## VIT_05s0062g00220, Protein TIC 22-like, chloroplastic in Vitis vinifera

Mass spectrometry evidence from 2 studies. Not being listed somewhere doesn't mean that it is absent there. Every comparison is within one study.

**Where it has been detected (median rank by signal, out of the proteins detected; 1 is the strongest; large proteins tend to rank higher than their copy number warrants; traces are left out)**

- leaf (Vitis vinifera with Grapevine red blotch virus)	no. 1700 of 3000 (1 study)
- leaf	no. 1700 of 2900 (1 study)
- young leaf	no. 1700 of 2400 (1 study)
- young leaf (Vitis vinifera with Grapevine red blotch virus)	no. 1700 of 2400 (1 study)
- leaf petiole (Vitis vinifera with Grapevine red blotch virus)	no. 2500 of 4000 (1 study)
- leaf petiole	no. 2600 of 3900 (1 study)

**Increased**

- berry mesocarp of Niagara Rosada grapevine; veraison vs pre-veraison: 1.7× (n=3)
- berry mesocarp of Niagara Rosada grapevine; post-veraison vs pre-veraison: 10× (n=3)
- berry mesocarp of Niagara Rosada grapevine; post-veraison vs veraison: 6× (n=3)